## XP_013849361.2 – spectrin alpha chain, non-erythrocytic 1 in Sus scrofa

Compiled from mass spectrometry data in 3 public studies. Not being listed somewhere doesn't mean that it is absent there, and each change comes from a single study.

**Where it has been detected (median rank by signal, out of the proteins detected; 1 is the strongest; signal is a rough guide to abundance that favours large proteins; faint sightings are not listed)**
• heart: rank 50 of 1300 (2 studies, 41 to 59)
• skeletal muscle (thigh): rank 110 of 1700 (1 study)
• skeletal muscle (upper arm): rank 110 of 1600 (1 study)
• skeletal muscle: rank 150 of 1800 (2 studies, 140 to 160)
• muscle satellite cells: rank 410 of 2700 (1 study)
• biceps femoris muscle: rank 300 of 910 (1 study)
• triceps brachii muscle: rank 330 of 950 (1 study)

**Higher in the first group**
• differentiated vs proliferating, DMD, in satellite cells isolated from skeletal muscle of 3-day-old pigs and expanded in culture: 1.7x (n=4)
• DMD exon 52 deletion vs wild type, 4 months old, in skeletal muscle of domestic pigs: 3.8x (n=4)